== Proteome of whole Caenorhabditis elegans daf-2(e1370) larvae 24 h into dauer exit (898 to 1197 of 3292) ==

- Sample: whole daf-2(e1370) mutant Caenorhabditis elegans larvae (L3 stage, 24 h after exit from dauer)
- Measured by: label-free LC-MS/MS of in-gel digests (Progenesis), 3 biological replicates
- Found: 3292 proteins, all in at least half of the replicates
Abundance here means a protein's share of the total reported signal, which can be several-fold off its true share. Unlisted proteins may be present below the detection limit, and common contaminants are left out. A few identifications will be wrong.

rank,gene,protein,amount (ppm)
898,snb-1,Synaptobrevin-1,95
899,B0395.3,Choline/carnitine acyltransferase domain-containing protein,94
900,cytb-5.1,YTochrome B,94
901,alh-4,Aldehyde dehydrogenase,94
902,ucr-11,Ubiquinol-Cytochrome c oxidoReductase complex,93
903,lrp-1,Low-density lipoprotein receptor-related protein,93
904,CELE_T02D1.8,DUF4440 domain-containing protein,92
905,dtmk-1,Thymidylate kinase,92
906,tomm-70,Mitochondrial import receptor subunit tomm-70,91
907,npp-21,Nuclear Pore complex Protein,91
908,CELE_Y71H2AM.5,Cytochrome oxidase c subunit VIb,91
909,nduf-5,NADH Ubiquinone oxidoreductase Fe-S protein,91
910,mif-2,MIF-like protein mif-2,91
911,dnj-11,DNaJ domain (Prokaryotic heat shock protein),91
912,eif-2beta,Eukaryotic translation initiation factor 2 subunit 2,90
913,ZC434.8,Probable arginine kinase ZC434.8,90
914,lpd-9,LiPid Depleted,90
915,ugt-22,UDP-glucuronosyltransferase,90
916,CELE_Y54E5A.5,Polysaccharide biosynthesis domain-containing protein,89
917,F13E6.1,Uncharacterized protein F13E6.1,89
918,ubh-4,Ubiquitin carboxyl-terminal hydrolase ubh-4,89
919,dpf-5,Dipeptidyl Peptidase Four (IV) family,89
920,rpa-1,Probable replication factor A 73 kDa subunit,88
921,CELE_ZK829.7,Enoyl reductase (ER) domain-containing protein,88
922,unc-44,AO66 ankyrin,88
923,fat-6,Delta(9)-fatty-acid desaturase fat-6,88
924,C29F7.3,UMP-CMP kinase 1,88
925,skr-1,Skp1-related protein,87
926,let-711,CCR4-NOT transcription complex subunit let-711,87
927,gcs-1,Glutamate--cysteine ligase,87
928,srrt-1,Serrate RNA effector molecule homolog,87
929,CELE_F57H12.6,DUF148 domain-containing protein,87
930,ddp-1,Mitochondrial import inner membrane translocase subunit Tim8,87
931,gst-6,Probable glutathione S-transferase 6,87
932,npp-9,Nuclear Pore complex Protein,86
933,CELE_ZK418.9,K Homology domain-containing protein,86
934,cisd-1,CDGSH Iron Sulfur Domain protein homolog,86
935,cpi-2,Cystatin cpi-2,86
936,CELE_T27E9.2,Cytochrome b-c1 complex subunit 6,86
937,emb-4,Intron-binding protein aquarius,86
938,Y37D8A.2,Putative phospholipase B-like 1,85
939,pptr-1,Serine/threonine-protein phosphatase 2A regulatory subunit pptr-1,85
940,gfat-1,Glutamine-Fructose 6-phosphate AminoTransferase homolog,85
941,tin-13,Mitochondrial import inner membrane translocase subunit tim-13,85
942,let-630,Small ribosomal subunit protein mS39,85
943,asb-1,"ATP synthase F(0) complex subunit B1, mitochondrial",84
944,ech-5,Enoyl-CoA Hydratase,84
945,asp-14,ASpartyl Protease,84
946,ndub-2,"Probable NADH dehydrogenase [ubiquinone] 1 beta subcomplex subunit 2, mitochondrial",84
947,K02D10.1,Putative NipSnap protein K02D10.1,84
948,glrx-5,Glutaredoxin,84
949,CELE_F52A8.5,Glycine cleavage system H protein,84
950,asna-1,ATPase asna-1,84
951,csq-1,Calsequestrin,84
952,ostd-1,Dolichyl-diphosphooligosaccharide--protein glycosyltransferase subunit 2,83
953,F54A3.5,MICOS complex subunit Mic10,83
954,irg-7,Protein irg-7,83
955,cdr-4,CaDmium Responsive,82
956,cas-1,Adenylyl cyclase-associated protein,82
957,rpn-13,Proteasomal ubiquitin receptor ADRM1 homolog,82
958,ctb-1,Cytochrome b,82
959,F37H8.5,GILT-like protein F37H8.5,82
960,ile-1,ERGIC-53-like protein,81
961,C01G10.8,Activator of Hsp90 ATPase AHSA1-like N-terminal domain-containing protein,80
962,mtr-4,mRNA transport homolog 4,80
963,tln-1,FERM domain-containing protein,80
964,cdr-6,CaDmium Responsive,80
965,cchl-1,Probable holocytochrome-c-type synthase,80
966,tag-151,Pre-rRNA-processing protein TSR1 homolog,79
967,CELE_T08A11.2,Splicing factor 3B subunit 1 domain-containing protein,79
968,cpna-2,Copine family protein 2,79
969,CELE_F48E8.3,fumarate reductase (NADH),79
970,glh-1,ATP-dependent RNA helicase glh-1,79
971,tin-44,Probable mitochondrial import inner membrane translocase subunit tin-44,79
972,ncbp-1,Nuclear cap-binding protein subunit 1,79
973,acdh-9,Acyl CoA DeHydrogenase,79
974,cpr-1,Gut-specific cysteine proteinase,79
975,nsf-1,Uncharacterized protein,78
976,ran-4,Probable nuclear transport factor 2,78
977,nola-3,Putative H/ACA ribonucleoprotein complex subunit 3,78
978,gss-1,Glutathione synthetase,78
979,nmy-2,Non-muscle MYosin,78
980,dpy-5,Cuticle collagen dpy-5,78
981,rpia-1,Probable-ribose 5-phosphate isomerase,78
982,clec-65,C-type LECtin,78
983,trap-3,TRanslocon-Associated Protein,78
984,col-90,Putative cuticle collagen 90,77
985,ngp-1,Nuclear/nucleolar GTP-binding Protein family,77
986,chch-3,MICOS complex subunit MIC19,76
987,Y43F8C.13,Nucleoside hydrolase,76
988,ruvb-1,RuvB-like 1,76
989,CELE_Y66D12A.9,Proteasome activator complex subunit 3,76
990,rpn-10,26S proteasome non-ATPase regulatory subunit 4,75
991,arx-2,Actin-related protein 2,75
992,CELE_F49H12.5,Thioredoxin domain-containing protein,75
993,CELE_Y57A10A.26,GST N-terminal domain-containing protein,75
994,CELE_Y94H6A.10,"Ulp1 protease family, C-terminal catalytic domain containing protein",75
995,apa-2,"AdaPtin, Alpha chain (Clathrin associated complex)",74
996,lec-3,Galectin,74
997,pgl-1,Guanyl-specific ribonuclease pgl-1,74
998,col-166,COLlagen,74
999,arx-1,Actin-related protein 3,74
1000,glf-1,"GaLactoFuranose synthesis (UGM, UDP-galactopyranose mutase)",74
1001,decr-1.1,Uncharacterized oxidoreductase F53C11.3,74
1002,pept-1,Peptide transporter family 1,74
1003,gly-8,Probable N-acetylgalactosaminyltransferase 8,74
1004,xpo-2,EXPOrtin (Nuclear export receptor),73
1005,nucl-1,Nucleolin homolog 1,73
1006,ttr-48,TransThyretin-Related family domain,73
1007,cth-1,CystaTHionine gamma lyase,73
1008,CELE_Y59A8B.10,K Homology domain-containing protein,73
1009,fat-1,Omega-3 fatty acid desaturase fat-1,73
1010,drp-1,Dynamin-1-like protein drp-1,73
1011,sma-1,Spectrin beta chain,73
1012,C11D2.7,PUA domain-containing protein,73
1013,rsr-2,SRRM2 protein homolog rsr-2,73
1014,CELE_H03A11.2,NLPC_P60 domain-containing protein,73
1015,C05C10.3,"Probable succinyl-CoA:3-ketoacid coenzyme A transferase, mitochondrial",73
1016,egl-30,Guanine nucleotide-binding protein subunit alpha,72
1017,CELE_Y63D3A.7,NADH dehydrogenase [ubiquinone] 1 alpha subcomplex subunit 2,72
1018,C34B2.8,NADH dehydrogenase [ubiquinone] 1 alpha subcomplex subunit 13,72
1019,alh-7,ALdehyde deHydrogenase,72
1020,plst-1,PLaSTin (Actin bundling protein) homolog,72
1021,his-1,Histone H4,72
1022,CELE_Y48G10A.1,S-formylglutathione hydrolase,71
1023,mrpl-44,Large ribosomal subunit protein mL44,71
1024,wah-1,Worm AIF (Apoptosis inducing factor) Homolog,71
1025,CELE_H06I04.3,Putative rRNA methyltransferase,71
1026,gst-39,Glutathione S-Transferase,71
1027,CELE_Y54E10BR.5,Signal peptidase complex catalytic subunit SEC11,71
1028,CELE_W01A11.1,Epoxide hydrolase,71
1029,vha-19,V-type proton ATPase subunit S1,71
1030,dhs-21,L-xylulose reductase,71
1031,CELE_K08D12.3,CCHC-type domain-containing protein,71
1032,goa-1,Guanine nucleotide-binding protein G(o) subunit alpha,71
1033,ufd-3,Ubiquitin fusion degradation protein 3 homolog,70
1034,let-716,rRNA biogenesis protein RRP5,70
1035,mec-12,Tubulin alpha-3 chain,70
1036,gsp-1,Serine/threonine-protein phosphatase,70
1037,C29F5.1,START domain-containing protein,70
1038,mtrr-1,Methionine synthase reductase,69
1039,CELE_D2045.2,Proteasome component Ecm29 N-terminal domain-containing protein,69
1040,tppp-1,Tubulin polymerization-promoting protein homolog,69
1041,dpy-4,DumPY: shorter than wild-type,69
1042,snr-6,Probable small nuclear ribonucleoprotein E,69
1043,gyg-1,Glycogenin-1,69
1044,dif-1,Protein dif-1,69
1045,CELE_Y82E9BR.14,Uncharacterized protein,69
1046,aqp-2,AQuaPorin or aquaglyceroporin related,69
1047,eif-2A,Eukaryotic translation initiation factor 2A,69
1048,ufd-2,Ubiquitin conjugation factor E4 ufd-2,69
1049,msra-1,Methionine Sulfoxide Reductase A,68
1050,CELE_K02D7.1,Purine nucleoside phosphorylase,68
1051,imp-2,Intramembrane protease 2,68
1052,CELE_F21D5.7,Signal recognition particle 54 kDa protein,68
1053,npp-20,Protein SEC13 homolog,68
1054,K05C4.2,Protein jagunal homolog,67
1055,ubc-18,Ubiquitin-conjugating enzyme E2 ubc-18,66
1056,erp-44.2,Endoplasmic reticulum resident protein 44.2,66
1057,mca-2,Calcium-transporting ATPase,66
1058,ret-1,Reticulon-like protein,66
1059,B0228.7,S-methyl-5'-thioadenosine phosphorylase,66
1060,CELE_Y71G10AL.1,RRM domain-containing protein,66
1061,nep-1,Neprilysin-1,65
1062,vps-35,Vacuolar protein sorting-associated protein 35,65
1063,ttr-2,Transthyretin-like protein 2,65
1064,sds-22,Protein phosphatase 1 regulatory subunit SDS22 homolog,65
1065,garr-1,Probable H/ACA ribonucleoprotein complex subunit 1-like protein,65
1066,nuo-6,NADH Ubiquinone Oxidoreductase,65
1067,CELE_R07E3.1,Papain family cysteine protease,64
1068,CELE_Y32F6A.5,Retinoid-inducible serine carboxypeptidase,64
1069,lys-1,Lysozyme-like protein 1,64
1070,CELE_F19C7.1,Secreted protein,64
1071,cpn-4,Calponin-homology (CH) domain-containing protein,64
1072,acs-17,Fatty Acid CoA Synthetase family,64
1073,sptl-1,Serine palmitoyltransferase 1,63
1074,ccdc-47,CCDC (Human Coiled Coil Domain Containing) homolog,63
1075,spcs-2,Signal peptidase complex subunit 2,63
1076,lpr-4,LiPocalin-Related protein,63
1077,txl-1,ThioredoXin-Like,63
1078,CELE_K09H11.1,Acyl-CoA dehydrogenase family member 11,63
1079,CELE_F28H7.3,Fungal lipase-type domain-containing protein,63
1080,CELE_T24B8.3,Prothymosin alpha,63
1081,dnj-19,DNaJ domain (Prokaryotic heat shock protein),63
1082,CELE_F42A10.5,Protein CDV3 homolog,62
1083,skr-3,Skp1-related protein,62
1084,C25H3.9,"NADH dehydrogenase [ubiquinone] 1 beta subcomplex subunit 5, mitochondrial",62
1085,fkb-4,Peptidyl-prolyl cis-trans isomerase,62
1086,CELE_R102.2,DUF4440 domain-containing protein,62
1087,ugt-46,Putative UDP-glucuronosyltransferase ugt-46,62
1088,C07A12.7,TOM1-like protein 2,62
1089,arx-4,Probable actin-related protein 2/3 complex subunit 2,62
1090,snap-1,SNAP (Soluble NSF Attachment Protein) homolog,62
1091,lpd-5,LiPid Depleted,62
1092,CELE_Y47G6A.21,"DeHydrogenases, Short chain",61
1093,mlc-2,Myosin regulatory light chain 2,61
1094,snr-1,Small nuclear ribonucleoprotein Sm D3,61
1095,CELE_T19D12.4,VWFA domain-containing protein,61
1096,adr-1,A-to-I RNA editing regulator adr-1,60
1097,cbl-1,Cystathionine Beta Lyase,60
1098,wrt-10,WaRThog (Hedgehog-like family),60
1099,CELE_ZK909.3,"Guanosine-3',5'-bis(diphosphate) 3'-pyrophosphohydrolase MESH1",60
1100,emc-2,EMC Endoplasmic Membrane protein Complex (Yeast EMC) homolog,60
1101,CELE_W08F4.3,Sigma non-opioid intracellular receptor 1,60
1102,pcn-1,Proliferating cell nuclear antigen,59
1103,CELE_F29C4.2,Mitochondrial cytochrome c oxidase subunit VIc/VIIs domain-containing protein,59
1104,mca-3,Calcium-transporting ATPase,59
1105,CELE_K10D3.4,BPTI/Kunitz inhibitor domain-containing protein,59
1106,ile-2,Intracellular LEctin,59
1107,tag-273,LIM zinc-binding domain-containing protein,59
1108,uaf-1,U2AF splicing factor,58
1109,comt-3,Catechol-O-MethylTransferase family,58
1110,ZK686.3,Probable dolichyl-diphosphooligosaccharide--protein glycosyltransferase subunit 3,58
1111,hecd-1,HECtD1 ubiquitin ligase homolog,58
1112,asns-2,Asparagine synthetase,58
1113,scpl-4,Mitochondrial import inner membrane translocase subunit TIM50,58
1114,oxy-5,Uncharacterized protein,58
1115,zyg-9,Zygote defective protein 9,57
1116,CELE_E01A2.1,GCS light chain,57
1117,misc-1,Mitochondrial 2-oxoglutarate/malate carrier protein,57
1118,nra-2,Nicalin,57
1119,CELE_T25B9.1,Aminotransferase class I/classII large domain-containing protein,56
1120,utp-20,UTP small subunit (SSU) processome component homolog,56
1121,emg-1,Ribosomal RNA small subunit methyltransferase nep-1,56
1122,B0511.6,ATP-dependent RNA helicase,56
1123,ife-1,Eukaryotic translation initiation factor 4E-1,56
1124,CELE_T25C12.3,C-type LECtin,56
1125,col-160,COLlagen,56
1126,CELE_F32A11.1,Mitochondrial import inner membrane translocase subunit Tim21,56
1127,pfd-3,Probable prefoldin subunit 3,56
1128,ccar-1,CCAR1 homolog,55
1129,CELE_Y54F10AR.1,Phosphatidylinositol transfer protein N-terminal domain-containing protein,55
1130,elo-2,Long chain fatty acid elongase 2,55
1131,gst-28,Glutathione S-Transferase,55
1132,snr-4,Probable small nuclear ribonucleoprotein Sm D2,55
1133,C30H7.2,Thioredoxin domain-containing protein,55
1134,hrg-7,Aspartic protease 10,55
1135,slc-25a10,Mitochondrial dicarboxylate carrier,55
1136,CELE_ZK550.3,Peptidase M3A/M3B catalytic domain-containing protein,54
1137,prdx-6,PeRoxireDoXin,54
1138,col-93,COLlagen,54
1139,attf-2,AT hook Transcription Factor family,54
1140,CELE_F45H10.2,Cytochrome b-c1 complex subunit 8,54
1141,srp-7,Serine or cysteine protease inhibitor,54
1142,dao-3,Dauer or Aging adult Overexpression,54
1143,rbd-1,RBD (RNA binding domain) protein,53
1144,lin-40,DIOX_N domain-containing protein,53
1145,yop-1,Receptor expression-enhancing protein,53
1146,CELE_R53.5,Peroxiredoxin-like 2A,53
1147,snx-3,Sorting NeXin,53
1148,lbp-4,Fatty acid-binding protein homolog 4,53
1149,ttr-24,TransThyretin-Related family domain,52
1150,mrp-5,Multidrug resistance-associated protein 5,52
1151,CELE_T23E7.2,Fibronectin type-III domain-containing protein,52
1152,itx-1,InTestinal NeureXin-like,52
1153,C01B10.8,Methyltransferase domain-containing protein,52
1154,swsn-1,SWI/SNF nucleosome remodeling complex component,52
1155,ran-2,Ran GTPase-activating protein 2,52
1156,ctg-2,CRAL/TRIO and GOLD domain containing,52
1157,npp-13,Nuclear Pore complex Protein,52
1158,sel-2,Putative neurobeachin homolog,52
1159,mlc-1,Myosin regulatory light chain 1,51
1160,kin-19,Casein kinase I isoform alpha,51
1161,bicd-1,Protein bicaudal D homolog,51
1162,nuo-3,NADH Ubiquinone Oxidoreductase,51
1163,Y92H12BR.3,Uncharacterized protein Y92H12BR.3,51
1164,atgp-1,Amino acid Transporter GlycoProtein subunit,51
1165,tat-4,Phospholipid-transporting ATPase,51
1166,ufm-1,Ubiquitin-fold modifier 1,51
1167,elo-5,Long chain fatty acid elongase 5,51
1168,rnr-2,Ribonucleoside-diphosphate reductase small chain,51
1169,mppa-1,Mitochondrial-processing peptidase subunit alpha,51
1170,lpd-7,Pescadillo homolog,51
1171,eif-3.j,Eukaryotic Initiation Factor,51
1172,elc-1,ELongin C,51
1173,tiar-1,TIA-1/TIAL RNA binding protein homolog,50
1174,rhi-1,Probable rho GDP-dissociation inhibitor,50
1175,dad-1,Dolichyl-diphosphooligosaccharide--protein glycosyltransferase subunit dad-1,50
1176,nlp-36,Neuropeptide-like peptide 36,50
1177,ubql-1,Ubiquilin,50
1178,rsp-3,"Probable splicing factor, arginine/serine-rich 3",50
1179,ech-2,Enoyl-CoA Hydratase,49
1180,CELE_T22D1.3,Inosine-5'-monophosphate dehydrogenase,49
1181,CELE_ZK1320.9,Acetyl-CoA hydrolase,49
1182,F09E5.8,Pyridoxal phosphate homeostasis protein,49
1183,C06A6.4,Aminoacylase-1,48
1184,mans-2,"Mannosyl-oligosaccharide 1,2-alpha-mannosidase mans-2",48
1185,CELE_F10E7.5,Ribosome assembly factor mrt4,48
1186,CELE_F46G10.1,BTB domain-containing protein,48
1187,CELE_R102.4,Aromatic amino acid beta-eliminating lyase/threonine aldolase domain-containing protein,48
1188,alg-1,Protein argonaute,48
1189,C39D10.8,DUF4440 domain-containing protein,48
1190,rsp-1,"Probable splicing factor, arginine/serine-rich 1",48
1191,pges-2,ProstaGlandin E Synthase homolog,48
1192,unc-32,V-type proton ATPase 116 kDa subunit a 1,48
1193,spp-14,SaPosin-like Protein family,47
1194,acs-11,Fatty Acid CoA Synthetase family,47
1195,CELE_K11B4.1,Ig-like domain-containing protein,47
1196,CELE_K06G5.1,Uncharacterized protein,47
1197,hint-1,Histidine triad nucleotide-binding protein 1,47